PF3D7_0922900 3-oxoacyl-[acyl-carrier-protein] reductase, Plasmodium falciparum [Q8I2S7]

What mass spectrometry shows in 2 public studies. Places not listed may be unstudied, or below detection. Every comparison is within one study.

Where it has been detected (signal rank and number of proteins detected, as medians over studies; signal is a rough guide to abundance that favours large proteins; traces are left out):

• gametocytes | #1800 of 4300 (1 study)
• cultured cells | #2400 of 4100 (1 study)
• asexual blood stage (Plasmodium falciparum with Homo sapiens) | #3800 of 5900 (1 study)

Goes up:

• Plasmodium falciparum gametocytes in cultured human red blood cells | GD1 knockout vs wild type, day 3 | 2.4-fold (n=5)
• Plasmodium falciparum gametocytes in cultured human red blood cells | GD1 knockout vs wild type, day 5 | 3.5-fold (n=5)